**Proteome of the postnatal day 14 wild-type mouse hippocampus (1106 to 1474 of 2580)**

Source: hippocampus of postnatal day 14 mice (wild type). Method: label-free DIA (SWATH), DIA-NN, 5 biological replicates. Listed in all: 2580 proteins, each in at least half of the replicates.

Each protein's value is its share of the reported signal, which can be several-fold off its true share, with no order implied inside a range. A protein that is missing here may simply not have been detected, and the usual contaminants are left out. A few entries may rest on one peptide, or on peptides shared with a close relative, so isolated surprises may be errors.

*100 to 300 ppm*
2010300C02Rik DUF4592 domain-containing protein
2410002F23Rik RIKEN cDNA 2410002F23 gene
Abcd3 ATP-binding cassette sub-family D member 3
Abhd6 Monoacylglycerol lipase ABHD6
Abi1 Abl interactor 1
Abr Active breakpoint cluster region-related protein
Abracl Costars family protein ABRACL
Acadl Long-chain specific acyl-CoA dehydrogenase, mitochondrial
Acadvl Very long-chain specific acyl-CoA dehydrogenase, mitochondrial
Aco1 Cytoplasmic aconitate hydratase
Acot9 Acyl-coenzyme A thioesterase 9, mitochondrial
Acsf2 Medium-chain acyl-CoA ligase ACSF2, mitochondrial
Acsl6 Long-chain-fatty-acid--CoA ligase 6
Actn1 Alpha-actinin-1
Acyp1 Acylphosphatase-1
Adam23 Disintegrin and metalloproteinase domain-containing protein 23
Add3 Gamma-adducin
Adissp Adipose-secreted signaling protein
Adk Adenosine kinase
Adprh ADP-ribosylhydrolase ARH1
Agap2 Arf-GAP with GTPase, ANK repeat and PH domain-containing protein 2
Agap3 Arf-GAP with GTPase, ANK repeat and PH domain-containing protein 3
Aimp1 Aminoacyl tRNA synthase complex-interacting multifunctional protein 1
Aimp2 Aminoacyl tRNA synthase complex-interacting multifunctional protein 2
Ak3 GTP:AMP phosphotransferase AK3, mitochondrial
Akr1b10 Aldo-keto reductase family 1, member B10 (aldose reductase)
Aldh6a1 Methylmalonate-semialdehyde/malonate-semialdehyde dehydrogenase [acylating], mitochondrial
Aldh7a1 Alpha-aminoadipic semialdehyde dehydrogenase
Alg2 Alpha-1,3/1,6-mannosyltransferase ALG2
Anxa7 Annexin A7
Ap1g1 AP-1 complex subunit gamma-1
Ap3d1 AP-3 complex subunit delta-1
Apex1 DNA repair nuclease/redox regulator APEX1
Apmap Adipocyte plasma membrane-associated protein
Appl1 DCC-interacting protein 13-alpha
Arcn1 Coatomer subunit delta
Arf6 ADP-ribosylation factor 6
Arhgap32 Rho GTPase-activating protein 32
Arhgap39 Rho GTPase-activating protein 39
Arl8a ADP-ribosylation factor-like protein 8A
Arsb Arylsulfatase B
Atad3a ATPase family AAA domain-containing protein 3A
Atp2b4 Plasma membrane calcium-transporting ATPase 4
Bles03 UPF0696 protein C11orf68 homolog
Bzw1 eIF5-mimic protein 2
Cacna2d3 Voltage-dependent calcium channel subunit alpha-2/delta-3
Cacng8 Voltage-dependent calcium channel gamma-8 subunit
Cap2 Adenylyl cyclase-associated protein 2
Capn2 Calpain-2 catalytic subunit
Caskin1 Caskin-1
Ccar2 Cell cycle and apoptosis regulator protein 2
Cdc37 Hsp90 co-chaperone Cdc37
Cenpv Centromere protein V
Chchd3 MICOS complex subunit Mic19
Chmp4b Charged multivesicular body protein 4b
Ckap5 Cytoskeleton-associated protein 5
Clint1 Clathrin interactor 1
Cmas N-acylneuraminate cytidylyltransferase
Cnksr2 Connector enhancer of kinase suppressor of ras 2
Cnpy2 Protein canopy homolog 2
Coasy Bifunctional coenzyme A synthase
Col4a2 Collagen alpha-2(IV) chain
Copb1 Coatomer subunit beta
Cops2 COP9 signalosome complex subunit 2
Cops3 COP9 signalosome complex subunit 3
Cops4 COP9 signalosome complex subunit 4
Cops7a COP9 signalosome complex subunit 7a
Coro2b Coronin-2B
Cox7a2 Cytochrome c oxidase subunit 7A2, mitochondrial
Cplx1 Complexin-1
Cpne2 Copine-2
Cpne4 Copine-4
Cpne7 Copine-7
Crk Adapter molecule crk
Crkl Crk-like protein
Cse1l Exportin-2
Csnk2a2 Casein kinase II subunit alpha'
Csrp1 Cysteine and glycine-rich protein 1
Cstb Cystatin-B
Ctnna1/Ctnna2 Catenin alpha-1
Ctnnd2 Catenin delta-2
Cul3 Cullin-3
Cul4b Cullin-4B
Cul5 Cullin-5
Cyb5a Cytochrome b5
Cyfip1 Cytoplasmic FMR1-interacting protein 1
Dazap1 DAZ-associated protein 1
Dcakd Dephospho-CoA kinase domain-containing protein
Dclk2 Serine/threonine-protein kinase DCLK2
Dctn4 Dynactin subunit 4
Dctn6 Dynactin subunit 6
Ddah2 Putative hydrolase DDAH2
Ddx1 ATP-dependent RNA helicase DDX1
Ddx17 Probable ATP-dependent RNA helicase DDX17
Ddx6 Probable ATP-dependent RNA helicase DDX6
Diras1 GTP-binding protein Di-Ras1
Dnajb11 DnaJ homolog subfamily B member 11
Dnajc11 DnaJ homolog subfamily C member 11
Dnm3 Dynamin-3
Dpp3 Dipeptidyl peptidase 3
Dpy30 Protein dpy-30 homolog
Dr1 Protein Dr1
Drap1 Dr1-associated corepressor
Drg2 Developmentally-regulated GTP-binding protein 2
Dtd1 D-aminoacyl-tRNA deacylase 1
Dync1li2 Cytoplasmic dynein 1 light intermediate chain 2
Dynlt3 Dynein light chain Tctex-type 3
Ehd3 EH domain-containing protein 3
Eif3b Eukaryotic translation initiation factor 3 subunit B
Eif3e Eukaryotic translation initiation factor 3 subunit E
Eif3h Eukaryotic translation initiation factor 3 subunit H
Eif3i Eukaryotic translation initiation factor 3 subunit I
Eif3j1/Eif3j2 Eukaryotic translation initiation factor 3 subunit J-A
Eif4e Eukaryotic translation initiation factor 4E
Eif4g2 Eukaryotic translation initiation factor 4 gamma 2
Eif5 Eukaryotic translation initiation factor 5
Eif5b Eukaryotic translation initiation factor 5B
Emc1 ER membrane protein complex subunit 1
Epb41l2 Band 4.1-like protein 2
Epm2aip1 EPM2A-interacting protein 1
Eri3 ERI1 exoribonuclease 3
Erlin2 Erlin-2
Ezr Ezrin
Faah Fatty-acid amide hydrolase 1
Fam120c Constitutive coactivator of PPAR-gamma-like protein 2
Fam162a Protein FAM162A
Farp1 FERM, ARHGEF and pleckstrin domain-containing protein 1
Fermt2 Fermitin family homolog 2
Fis1 Mitochondrial fission 1 protein
Fkbp2 Peptidyl-prolyl cis-trans isomerase FKBP2
Fkbp8 Peptidyl-prolyl cis-trans isomerase FKBP8
Fth1 Ferritin heavy chain
Fxr1 RNA-binding protein FXR1
G3bp1 Ras GTPase-activating protein-binding protein 1
G3bp2 Ras GTPase-activating protein-binding protein 2
G6pdx Glucose-6-phosphate 1-dehydrogenase X
Gabarapl2 Gamma-aminobutyric acid receptor-associated protein-like 2
Gabbr2 Gamma-aminobutyric acid type B receptor subunit 2
Gabrb2 Gamma-aminobutyric acid receptor subunit beta-2
Gapvd1 GTPase-activating protein and VPS9 domain-containing protein 1
Gclm Glutamate--cysteine ligase regulatory subunit
Gde1 Glycerophosphodiester phosphodiesterase 1
Gfus GDP-L-fucose synthase
Glg1 Golgi apparatus protein 1
Glod4 Glyoxalase domain-containing protein 4
Glrx5 Glutaredoxin-related protein 5, mitochondrial
Gnb5 Guanine nucleotide-binding protein subunit beta-5
Gng12 Guanine nucleotide-binding protein G(I)/G(S)/G(O) subunit gamma-12
Grhpr Glyoxylate reductase/hydroxypyruvate reductase
Grin2b Glutamate receptor ionotropic, NMDA 2B
Grm3 Metabotropic glutamate receptor 3
Gsk3a Glycogen synthase kinase-3 alpha
Gucy1b1 Guanylate cyclase soluble subunit beta-1
H1-0 Histone H1.0
Hapln1 Hyaluronan and proteoglycan link protein 1
Hdac2 Histone deacetylase 2
Hdgf Hepatoma-derived growth factor
Hebp1 Heme-binding protein 1
Hnrnpf Heterogeneous nuclear ribonucleoprotein F
Hnrnph2 Heterogeneous nuclear ribonucleoprotein H2
Homer1 Homer protein homolog 1
Hpcal1 Hippocalcin-like protein 1
Hspa13 Heat shock 70 kDa protein 13
Hspa2 Heat shock-related 70 kDa protein 2
Iars1 Isoleucine--tRNA ligase, cytoplasmic
Igsf8 Immunoglobulin superfamily member 8
Ilf3 Interleukin enhancer-binding factor 3
Inpp1 Inositol polyphosphate 1-phosphatase
Iqsec1 IQ motif and SEC7 domain-containing protein 1
Itpka Inositol-trisphosphate 3-kinase A
Itsn1 Intersectin-1
Jpt1 Jupiter microtubule associated homolog 1
Kars1 Lysine--tRNA ligase
Kcnd2 A-type voltage-gated potassium channel KCND2
Kif21b Kinesin-like protein KIF21B
Kpna3 Importin subunit alpha-4
Kpna6/Kpna1 Importin subunit alpha-7
Ktn1 Kinectin
Lamp1 Lysosome-associated membrane glycoprotein 1
Lamtor3 Ragulator complex protein LAMTOR3
Lancl1 Glutathione S-transferase LANCL1
Lin7a Protein lin-7 homolog A
Lin7b Protein lin-7 homolog B
Lin7c Protein lin-7 homolog C
Lonp1 Lon protease homolog, mitochondrial
Lrpap1 Alpha-2-macroglobulin receptor-associated protein
Lrrc57 Leucine-rich repeat-containing protein 57
Lsm3 U6 snRNA-associated Sm-like protein LSm3
Ly6h Lymphocyte antigen 6H
Lypla1 Acyl-protein thioesterase 1
Lzic Protein LZIC
Macf1 Microtubule-actin cross-linking factor 1, isoforms 1/2/3/4
Madd MAP kinase-activating death domain protein
Mag Myelin-associated glycoprotein
Map1s Microtubule-associated protein 1S
Map2k4 Dual specificity mitogen-activated protein kinase kinase 4
Map7d1 MAP7 domain-containing protein 1
Mat2a S-adenosylmethionine synthase isoform type-2
Mcts1 Malignant T-cell-amplified sequence 1
MGI:1918234 Ester hydrolase C11orf54 homolog
Mgll Monoglyceride lipase
Mien1 Migration and invasion enhancer 1
Mlec Malectin
mt-Nd3 NADH-ubiquinone oxidoreductase chain 3
Mtcl3 Microtubule cross-linking factor 3
Mtnd5 NADH-ubiquinone oxidoreductase chain 5
Mvd Diphosphomevalonate decarboxylase
Myadm Myeloid-associated differentiation marker
Naxd ATP-dependent (S)-NAD(P)H-hydrate dehydratase
Nbea Neurobeachin
Ndufb3 NADH dehydrogenase [ubiquinone] 1 beta subcomplex subunit 3
Necab2 N-terminal EF-hand calcium-binding protein 2
Nfu1 NFU1 iron-sulfur cluster scaffold homolog, mitochondrial
Nlgn3 Neuroligin-3
Nmt1 Glycylpeptide N-tetradecanoyltransferase 1
Nomo1 BOS complex subunit NOMO1
Npm1 Nucleophosmin
Nptx1 Neuronal pentraxin-1
Nrdc Nardilysin
Nt5c 5'(3')-deoxyribonucleotidase, cytosolic type
Nt5dc3 5'-nucleotidase domain-containing protein 3
Oga Protein O-GlcNAcase
Ogt UDP-N-acetylglucosamine--peptide N-acetylglucosaminyltransferase 110 kDa subunit
Oxr1 Oxidation resistance protein 1
Pabpn1 Polyadenylate-binding protein 2
Pak3 Serine/threonine-protein kinase PAK 3
Pakap PALM2-AKAP2 fusion protein
Pcbp3 Poly(rC)-binding protein 3
Pcca Propionyl-CoA carboxylase alpha chain, mitochondrial
Pccb Propionyl-CoA carboxylase beta chain, mitochondrial
Pdcd10 Programmed cell death protein 10
Pdcd6 Programmed cell death protein 6
Pde2a cGMP-dependent 3',5'-cyclic phosphodiesterase
Pdia4 Protein disulfide-isomerase A4
Pfdn2 Prefoldin subunit 2
Pfdn4 Prefoldin subunit 4
Pfdn5 Prefoldin subunit 5
Pgam5 Serine/threonine-protein phosphatase PGAM5, mitochondrial
Pgm1 Phosphoglucomutase-1
Picalm Phosphatidylinositol-binding clathrin assembly protein
Pitpnc1 Cytoplasmic phosphatidylinositol transfer protein 1
Plppr4 Phospholipid phosphatase-related protein type 4
Plxna1 Plexin-A1
Pmm1/Pmm2 Phosphomannomutase 1
Por NADPH--cytochrome P450 reductase
Ppa2 Inorganic pyrophosphatase 2, mitochondrial
Ppfia3 Liprin-alpha-3
Ppm1h Protein phosphatase 1H
Ppp1r9a Protein phosphatase 1, regulatory subunit 9A
Ppp2r5b Serine/threonine-protein phosphatase 2A 56 kDa regulatory subunit beta isoform
Ppp2r5e Serine/threonine-protein phosphatase 2A 56 kDa regulatory subunit epsilon isoform
Ppp5c Serine/threonine-protein phosphatase 5
Prkar1a cAMP-dependent protein kinase type I-alpha regulatory subunit
Prkar2a cAMP-dependent protein kinase type II-alpha regulatory subunit
Prkca Protein kinase C alpha type
Prkce Protein kinase C epsilon type
Prpsap2 Phosphoribosyl pyrophosphate synthase-associated protein 2
Prune1 Exopolyphosphatase PRUNE1
Psmb4 Proteasome subunit beta type-4
Psmd1 26S proteasome non-ATPase regulatory subunit 1
Psmd13 26S proteasome non-ATPase regulatory subunit 13
Psmd5 26S proteasome non-ATPase regulatory subunit 5
Psmd6 26S proteasome non-ATPase regulatory subunit 6
Psmd7 26S proteasome non-ATPase regulatory subunit 7
Psph Phosphoserine phosphatase
Ptbp2 Polypyrimidine tract-binding protein 2
Ptgds Prostaglandin-H2 D-isomerase
Purg Purine-rich element-binding protein gamma
Pycr2 Pyrroline-5-carboxylate reductase 2
Qars1 Glutamine--tRNA ligase
Rab18 Ras-related protein Rab-18
Rab33a Ras-related protein Rab-33A
Rab9b Ras-related protein Rab-9B
Rabgap1 Rab GTPase-activating protein 1
Rabif Guanine nucleotide exchange factor MSS4
Rap2a Ras-related protein Rap-2a
Rbfox3/Rbfox2/Rbfox1 RNA binding protein fox-1 homolog 3
Rbm14 RNA-binding protein 14
Rbm3 RNA-binding protein 3
Rbp1 Retinol-binding protein 1
Reep2 Receptor expression-enhancing protein 2
Reep5 Receptor expression-enhancing protein 5
Relch RAB11-binding protein RELCH
Rgs7 Regulator of G-protein signaling 7
Rheb GTP-binding protein Rheb
Rnf14 E3 ubiquitin-protein ligase RNF14
Rnmt mRNA cap guanine-N(7) methyltransferase
Rnpep Aminopeptidase B
Rph3a Rabphilin-3A
Rpl32 Large ribosomal subunit protein eL32
Rps27/Rps27l Small ribosomal subunit protein eS27
Rtcb RNA-splicing ligase RtcB homolog
RTRAF RNA transcription, translation and transport factor protein
Ruvbl1 RuvB-like 1
Ruvbl2 RuvB-like 2
Sacm1l Phosphatidylinositol-3-phosphatase SAC1
Sar1b Small COPII coat GTPase SAR1B
Sarnp SAP domain-containing ribonucleoprotein
Scoc Short coiled-coil protein
Scp2 Sterol carrier protein 2
Sec22b Vesicle-trafficking protein SEC22b
Sec23a Protein transport protein Sec23A
Sec31a Protein transport protein Sec31A
Serpinh1 Serpin H1
Sf3b2 Splicing factor 3B subunit 2
Sf3b3 Splicing factor 3B subunit 3
Sgip1 SH3-containing GRB2-like protein 3-interacting protein 1
Sh3bgrl3 SH3 domain-binding glutamic acid-rich-like protein 3
Sh3gl1 Endophilin-A2
Sh3glb1 Endophilin-B1
Sh3glb2 Endophilin-B2
Shroom2 Protein Shroom2
Sirpa Tyrosine-protein phosphatase non-receptor type substrate 1
Slc2a1 Solute carrier family 2, facilitated glucose transporter member 1
Slc6a17 Sodium-dependent neutral amino acid transporter SLC6A17
Snd1 Staphylococcal nuclease domain-containing protein 1
Snx12 Sorting nexin-12
Snx2 Sorting nexin-2
Src/Fyn Proto-oncogene tyrosine-protein kinase Src
Srpk2 SRSF protein kinase 2
Srrm2 Serine/arginine repetitive matrix protein 2
Srsf10 Serine/arginine-rich splicing factor 10
Stmn2 Stathmin-2
Stoml2 Stomatin-like protein 2, mitochondrial
Strn Striatin
Strn4 Striatin-4
Stub1 E3 ubiquitin-protein ligase CHIP
Stxbp5 Syntaxin-binding protein 5
Stxbp5l Syntaxin-binding protein 5-like
Sugt1 Protein SGT1 homolog
Surf4 Surfeit locus protein 4
Syt7 Synaptotagmin-7
Taco1 Translational activator of cytochrome c oxidase 1
Tagln2 Transgelin-2
Tbc1d24 TBC1 domain family member 24
Tbcb Tubulin-folding cofactor B
Tf Serotransferrin
Timm50 Mitochondrial import inner membrane translocase subunit TIM50
Timm8b Mitochondrial import inner membrane translocase subunit Tim8 B
Tm9sf2 Transmembrane 9 superfamily member 2
Tmed10 Transmembrane emp24 domain-containing protein 10
Tmed9 Transmembrane emp24 domain-containing protein 9
Tmem35a Novel acetylcholine receptor chaperone
Tomm22 Mitochondrial import receptor subunit TOM22 homolog
Top2b DNA topoisomerase 2-beta
Tpd52l2 Tumor protein D54
Tprg1l Tumor protein p63-regulated gene 1-like protein
Tra2b Transformer-2 protein homolog beta
Trap1 Heat shock protein 75 kDa, mitochondrial
Tsg101 Tumor susceptibility gene 101 protein
Twf2 Twinfilin-2
Ube2i SUMO-conjugating enzyme UBC9
Ube2o (E3-independent) E2 ubiquitin-conjugating enzyme UBE2O
Ubxn1 UBX domain-containing protein 1
Ufd1 Ubiquitin recognition factor in ER-associated degradation protein 1
Usp7 Ubiquitin carboxyl-terminal hydrolase 7
Usp9x Ubiquitin carboxyl-terminal hydrolase 9X
Vapb Vesicle-associated membrane protein-associated protein B
Vars1 Valine--tRNA ligase
Vat1l Synaptic vesicle membrane protein VAT-1 homolog-like
Vgf Neurosecretory protein VGF
Vma21 Vacuolar ATPase assembly integral membrane protein Vma21
Vps29 Vacuolar protein sorting-associated protein 29
Vps45 Vacuolar protein sorting-associated protein 45
Wbp2 WW domain-binding protein 2
Wdr13 WD repeat-containing protein 13
Wdr37 WD repeat-containing protein 37
Xpo1 Exportin-1
Xpo7 Exportin-7